**PP_4602 Transcriptional regulator, AraC family in Pseudomonas putida**

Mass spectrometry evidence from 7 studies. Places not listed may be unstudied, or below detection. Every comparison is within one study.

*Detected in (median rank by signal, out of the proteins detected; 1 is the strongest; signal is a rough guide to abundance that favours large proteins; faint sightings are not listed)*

• cultured cells  rank 1100 of 2400 (4 studies, 820 to 1400)

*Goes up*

• 1 g/L isoprenol vs glucose, in Pseudomonas putida KT2440 wild-type cells carrying plasmid pTE518: quantified only in 1 g/L isoprenol (n=2)
• 2 g/L isoprenol vs glucose, in Pseudomonas putida KT2440 wild-type cells carrying plasmid pTE518: quantified only in 2 g/L isoprenol (n=2)
• 24 h vs 8 h in deepwell plates, in Pseudomonas putida KT2440 engineered strain 2595: 2.9-fold (n=3)
• 48 h vs 8 h in deepwell plates, in Pseudomonas putida KT2440 engineered strain 2595: 3.9-fold (n=3)
• CRISPRi PP_0368+PP_0751+PP_4189 vs control strain, in Pseudomonas putida KT2440 CRISPRi strains engineered for isoprenol production: 2.4-fold (n=3)

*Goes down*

• p-coumarate added to D-alanine and L-malate vs D-alanine and L-malate alone, in engineered Pseudomonas putida KT2440 strain grown in M9 minimal medium: quantified only in alanine + malate (n=3)